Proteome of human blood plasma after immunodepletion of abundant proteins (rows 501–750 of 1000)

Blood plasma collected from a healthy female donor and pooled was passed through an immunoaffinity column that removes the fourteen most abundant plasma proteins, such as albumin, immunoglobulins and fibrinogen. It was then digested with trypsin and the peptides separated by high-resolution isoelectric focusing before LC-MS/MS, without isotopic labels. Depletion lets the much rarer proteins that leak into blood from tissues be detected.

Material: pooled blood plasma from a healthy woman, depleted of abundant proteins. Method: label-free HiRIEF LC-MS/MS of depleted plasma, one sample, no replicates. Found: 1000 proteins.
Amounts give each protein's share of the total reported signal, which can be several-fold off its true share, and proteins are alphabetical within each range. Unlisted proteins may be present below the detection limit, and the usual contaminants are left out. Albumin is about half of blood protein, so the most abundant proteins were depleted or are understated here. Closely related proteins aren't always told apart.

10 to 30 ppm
• ACAN (aggrecan)
• ACLY (ATP-citrate synthase)
• ACO1 (Cytoplasmic aconitate hydratase)
• ACTN1 (Alpha-actinin-1)
• ACTR3 (ARP3 actin-related protein 3 homolog (yeast))
• ACY1 (Aminoacylase-1)
• ADA (adenosine deaminase)
• ADAMDEC1 (ADAM DEC1)
• ADAMTS1 (A disintegrin and metalloproteinase with thrombospondin motifs 1)
• ADH5 (Alcohol dehydrogenase class-3)
• AGR3 (Anterior gradient protein 3)
• AHNAK (Neuroblast differentiation-associated protein AHNAK)
• AKR1A1 (Aldo-keto reductase family 1 member A1)
• ALDOC (Fructose-bisphosphate aldolase C)
• AMIGO2 (Amphoterin-induced protein 2)
• ANTXR2 (Anthrax toxin receptor 2)
• ANXA2 (Annexin A2)
• ANXA3 (annexin A3)
• APOA2 (Apolipoprotein A-II)
• APP (amyloid beta (A4) precursor protein)
• ARMH4 (Armadillo-like helical domain-containing protein 4)
• ASPH (Aspartyl/asparaginyl beta-hydroxylase)
• ASS1 (Argininosuccinate synthase)
• ATP6AP1 (ATPase, H+ transporting, lysosomal accessory protein 1)
• B4GALT1 (Beta-1,4-galactosyltransferase 1)
• BMP10 (Bone morphogenetic protein 10)
• C1QTNF3 (Complement C1q tumor necrosis factor-related protein 3)
• CADM3 (Cell adhesion molecule 3)
• CALR (calreticulin)
• CALU (Calumenin)
• CAMP (cathelicidin antimicrobial peptide)
• CAP1 (Adenylyl cyclase-associated protein 1)
• CAPZA1 (F-actin-capping protein subunit alpha-1)
• CBLN1 (Cerebellin-1)
• CCT2 (chaperonin containing TCP1, subunit 2 (beta))
• CCT3 (chaperonin containing TCP1, subunit 3 (gamma))
• CCT4 (T-complex protein 1 subunit delta)
• CCT8 (T-complex protein 1 subunit theta)
• CDH3 (Cadherin-3)
• CDHR1 (Cadherin-related family member 1)
• CDON (Cell adhesion molecule-related/down-regulated by oncogenes)
• CELA3A (Chymotrypsin-like elastase family member 3A)
• CELSR1 (Cadherin EGF LAG seven-pass G-type receptor 1)
• CFP (Properdin)
• CLSTN3 (Calsyntenin-3)
• CNTFR (ciliary neurotrophic factor receptor)
• COL1A2 (collagen, type I, alpha 2)
• COLEC12 (Collectin-12)
• CPB1 (Carboxypeptidase B)
• CPD (Carboxypeptidase D)
• CRKL (Crk-like protein)
• CST3 (Cystatin-C)
• CTSF (Cathepsin F)
• CYB5R3 (cytochrome b5 reductase 3)
• DCHS1 (Protocadherin-16)
• DCN (decorin)
• DDAH2 (Putative hydrolase DDAH2)
• DDI2 (Protein DDI1 homolog 2)
• DIPK2B (Divergent protein kinase domain 2B)
• DLL1 (Delta-like protein 1)
• DNER (Delta and Notch-like epidermal growth factor-related receptor)
• DPEP1 (Dipeptidase 1)
• DPEP3 (Dipeptidase 3)
• EEF2 (Elongation factor 2)
• EHD1 (EH domain-containing protein 1)
• ENDOD1 (Endonuclease domain-containing 1 protein)
• ENO3 (Beta-enolase)
• ENPP1 (ectonucleotide pyrophosphatase/phosphodiesterase 1)
• ENSP00000470615 (Gamma-glutamylcyclotransferase)
• EPHA7 (Ephrin type-A receptor 7)
• ERAP2 (Endoplasmic reticulum aminopeptidase 2)
• ERBB4 (Receptor tyrosine-protein kinase erbB-4)
• FAM20A (family with sequence similarity 20, member A)
• FAM3B (Protein FAM3B)
• FAT1 (Protocadherin Fat 1)
• FBLN2 (Fibulin-2)
• FDPS (Farnesyl pyrophosphate synthase)
• FN3K (Fructosamine-3-kinase)
• FOLR2 (folate receptor 2 (fetal))
• G6PD (Glucose-6-phosphate 1-dehydrogenase)
• GALNT1 (Polypeptide N-acetylgalactosaminyltransferase 1)
• GALNT10 (Polypeptide N-acetylgalactosaminyltransferase 10)
• GALNT12 (Polypeptide N-acetylgalactosaminyltransferase 12)
• GALNT3 (polypeptide N-acetylgalactosaminyltransferase 3)
• GALNT5 (Polypeptide N-acetylgalactosaminyltransferase 5)
• GALNT6 (Polypeptide N-acetylgalactosaminyltransferase 6)
• GAS6 (Growth arrest-specific protein 6)
• GDA (Guanine deaminase)
• GDF2 (Growth/differentiation factor 2)
• GGT1 (gamma-glutamyltransferase 1)
• GLCE (glucuronic acid epimerase)
• GLG1 (Golgi apparatus protein 1)
• GNPTAB (N-acetylglucosamine-1-phosphotransferase subunits alpha/beta)
• GOLM2 (Protein GOLM2)
• GP1BA (glycoprotein Ib (platelet), alpha polypeptide)
• GPNMB (Transmembrane glycoprotein NMB)
• GSTM5 (glutathione S-transferase mu 5)
• HEXA (hexosaminidase A (alpha polypeptide))
• HK3 (Hexokinase-3)
• HMCN1 (Hemicentin-1)
• HNRNPA1 (heterogeneous nuclear ribonucleoprotein A1)
• HSPA1B (Heat shock 70 kDa protein 1B)
• IGF2 (insulin-like growth factor 2)
• IGFBP6 (insulin-like growth factor binding protein 6)
• IGFBP7 (Insulin-like growth factor-binding protein 7)
• IGHG4 (Immunoglobulin heavy constant gamma 4)
• IGHV3-72 (immunoglobulin heavy variable 3-72)
• ITGA6 (Integrin alpha-6)
• ITGA7 (integrin, alpha 7)
• ITGB2 (integrin, beta 2 (complement component 3 receptor 3 and 4 subunit))
• ITIH5 (inter-alpha-trypsin inhibitor heavy chain family, member 5)
• IVL (Involucrin)
• KRT18 (keratin 18, type I)
• KRT8 (Keratin, type II cytoskeletal 8)
• LHPP (Phospholysine phosphohistidine inorganic pyrophosphate phosphatase)
• LILRB2 (Leukocyte immunoglobulin-like receptor subfamily B member 2)
• LMNB1 (Lamin-B1)
• LRIG2 (Leucine-rich repeats and immunoglobulin-like domains protein 2)
• LRP6 (low density lipoprotein receptor-related protein 6)
• LRRC4B (Leucine-rich repeat-containing protein 4B)
• LTBP4 (Latent-transforming growth factor beta-binding protein 4)
• LY75-CD302 (LY75-CD302 readthrough)
• LZIC (Protein LZIC)
• MAN1A2 (Mannosyl-oligosaccharide 1,2-alpha-mannosidase IB)
• MANSC1 (MANSC domain-containing protein 1)
• MATN2 (Matrilin-2)
• MDGA1 (MAM domain-containing glycosylphosphatidylinositol anchor protein 1)
• MEGF10 (Multiple epidermal growth factor-like domains protein 10)
• MEP1B (meprin A, beta)
• MGAT1 (Alpha-1,3-mannosyl-glycoprotein 2-beta-N-acetylglucosaminyltransferase)
• MGAT2 (Alpha-1,6-mannosyl-glycoprotein 2-beta-N-acetylglucosaminyltransferase)
• MGAT5 (Alpha-1,6-mannosylglycoprotein 6-beta-N-acetylglucosaminyltransferase A)
• MIEN1 (Migration and invasion enhancer 1)
• MLEC (Malectin)
• MME (Neprilysin)
• MOGS (Mannosyl-oligosaccharide glucosidase)
• MSTN (Growth/differentiation factor 8)
• MXRA5 (Matrix-remodeling-associated protein 5)
• MYDGF (myeloid-derived growth factor)
• MYH9 (Myosin-9)
• MYL12A (myosin, light chain 12A, regulatory, non-sarcomeric)
• NAGK (N-acetylglucosamine kinase)
• NAGPA (N-acetylglucosamine-1-phosphodiester alpha-N-acetylglucosaminidase)
• NAPA (Alpha-soluble NSF attachment protein)
• NCAN (Neurocan core protein)
• NIBAN1 (Protein Niban 1)
• NIBAN2 (Protein Niban 2)
• NID2 (Nidogen-2)
• NOTCH2 (Neurogenic locus notch homolog protein 2)
• NRCAM (Neuronal cell adhesion molecule)
• NRXN1 (neurexin 1)
• NT5C (5', 3'-nucleotidase, cytosolic)
• NT5E (5'-nucleotidase)
• NUDT5 (ADP-sugar pyrophosphatase)
• NUTF2 (Nuclear transport factor 2)
• OLA1 (Obg-like ATPase 1)
• OLFM1 (Noelin)
• ORM2 (Alpha-1-acid glycoprotein 2)
• PABPC1 (poly(A) binding protein, cytoplasmic 1)
• PCDH17 (Protocadherin-17)
• PCDH19 (Protocadherin-19)
• PCDH7 (Protocadherin-7)
• PCDHB15 (Protocadherin beta-15)
• PCDHGC3 (Protocadherin gamma-C3)
• PCK2 (phosphoenolpyruvate carboxykinase 2 (mitochondrial))
• PCOLCE2 (procollagen C-endopeptidase enhancer 2)
• PDCD6IP (Programmed cell death 6-interacting protein)
• PEBP4 (Phosphatidylethanolamine-binding protein 4)
• PGAM1 (Phosphoglycerate mutase 1)
• PGP (Glycerol-3-phosphate phosphatase)
• PITHD1 (PITH domain-containing protein 1)
• PKD1 (Polycystin-1)
• PLXDC2 (Plexin domain-containing protein 2)
• POC1B-GALNT4 (POC1B-GALNT4 readthrough)
• PPP1R7 (protein phosphatase 1, regulatory subunit 7)
• PPP5C (protein phosphatase 5, catalytic subunit)
• PREP (prolyl endopeptidase)
• PRKCSH (Glucosidase 2 subunit beta)
• PSMB10 (Proteasome subunit beta type-10)
• PSMB4 (Proteasome subunit beta type-4)
• PSMC6 (proteasome (prosome, macropain) 26S subunit, ATPase, 6)
• PSMD9 (proteasome (prosome, macropain) 26S subunit, non-ATPase, 9)
• PTGDS (Prostaglandin-H2 D-isomerase)
• PTPRM (protein tyrosine phosphatase, receptor type, M)
• RCN1 (Reticulocalbin-1)
• RNASE1 (Ribonuclease pancreatic)
• RNF123 (E3 ubiquitin-protein ligase RNF123)
• RNPEP (arginyl aminopeptidase (aminopeptidase B))
• ROR1 (Inactive tyrosine-protein kinase transmembrane receptor ROR1)
• RTN4R (Reticulon-4 receptor)
• SARAF (store-operated calcium entry-associated regulatory factor)
• SDF4 (stromal cell derived factor 4)
• SDK2 (Protein sidekick-2)
• SEMA3B (Semaphorin-3B)
• SEMA4G (Semaphorin-4G)
• SEMA6A (Semaphorin-6A)
• SEMA6D (Semaphorin-6D)
• SEZ6L (seizure related 6 homolog (mouse)-like)
• SLC4A1 (Band 3 anion transport protein)
• SORD (Sorbitol dehydrogenase)
• SPP1 (Osteopontin)
• SRI (sorcin)
• SUMF2 (Inactive C-alpha-formylglycine-generating enzyme 2)
• TAGLN (transgelin)
• TCN1 (Transcobalamin-1)
• TFRC (transferrin receptor)
• TPP1 (tripeptidyl peptidase I)
• TUBB1 (Tubulin beta-1 chain)
• TXNL1 (thioredoxin-like 1)
• UGGT1 (UDP-glucose:glycoprotein glucosyltransferase 1)
• UGP2 (UTP--glucose-1-phosphate uridylyltransferase)
• UNC5C (Netrin receptor UNC5C)
• USP14 (ubiquitin specific peptidase 14 (tRNA-guanine transglycosylase))
• USP5 (Ubiquitin carboxyl-terminal hydrolase 5)
• VCAN (Versican core protein)
• VEGFC (Vascular endothelial growth factor C)
• VEGFD (Vascular endothelial growth factor D)
• VIM (vimentin)
• WFIKKN2 (WAP, Kazal, immunoglobulin, Kunitz and NTR domain-containing protein 2)

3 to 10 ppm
• ADAM17 (ADAM metallopeptidase domain 17)
• ADAMTSL3 (ADAMTS-like protein 3)
• ADGRA3 (Adhesion G protein-coupled receptor A3)
• ALDH9A1 (4-trimethylaminobutyraldehyde dehydrogenase)
• ANTXR1 (Anthrax toxin receptor 1)
• ANXA6 (annexin A6)
• CCT5 (T-complex protein 1 subunit epsilon)
• CEMIP (cell migration inducing protein, hyaluronan binding)
• DNAJC3 (DnaJ homolog subfamily C member 3)
• FAM3C (Protein FAM3C)
• FLNC (Filamin-C)
• GCNT2 (N-acetyllactosaminide beta-1,6-N-acetylglucosaminyl-transferase)
• GLB1 (galactosidase, beta 1)
• GP2 (Pancreatic secretory granule membrane major glycoprotein GP2)
• ITGAE (Integrin alpha-E)
• LMNA (Prelamin-A/C)
• NPTXR (Neuronal pentraxin receptor)
• NUCB2 (nucleobindin 2)
• OLFM2 (olfactomedin 2)
• PAICS (phosphoribosylaminoimidazole carboxylase, phosphoribosylaminoimidazole succinocarboxamide synthetase)
• PAK2 (Serine/threonine-protein kinase PAK 2)
• PLOD3 (Multifunctional procollagen lysine hydroxylase and glycosyltransferase LH3)
• PPM1B (protein phosphatase, Mg2+/Mn2+ dependent, 1B)
• PRG2 (Bone marrow proteoglycan)
• PSMA3 (Proteasome subunit alpha type-3)
• PYGM (Glycogen phosphorylase, muscle form)
• SEZ6L2 (Seizure 6-like protein 2)
• SFTPD (Pulmonary surfactant-associated protein D)
• STAB2 (Stabilin-2)
• TCP1 (T-complex protein 1 subunit alpha)
• THOP1 (Thimet oligopeptidase)